**5571557 Prolyl endopeptidase in Aedes aegypti**

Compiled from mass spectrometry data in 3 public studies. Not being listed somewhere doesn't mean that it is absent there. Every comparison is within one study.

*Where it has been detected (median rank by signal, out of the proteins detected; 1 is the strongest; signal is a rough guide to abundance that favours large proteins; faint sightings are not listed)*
embryo (Aedes aegypti with Wolbachia pipientis) | rank 26 of 1000 (1 study)
testis (Aedes aegypti with Wolbachia pipientis) | rank 210 of 2400 (1 study)
midgut | rank 290 of 2900 (1 study)
Aag-2 cells | rank 480 of 1400 (1 study)
Aag-2 cells (Aedes aegypti with Chikungunya virus) | rank 500 of 1300 (1 study)

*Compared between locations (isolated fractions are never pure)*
early embryo vs testis [Aedes aegypti]: 3× higher (n=3)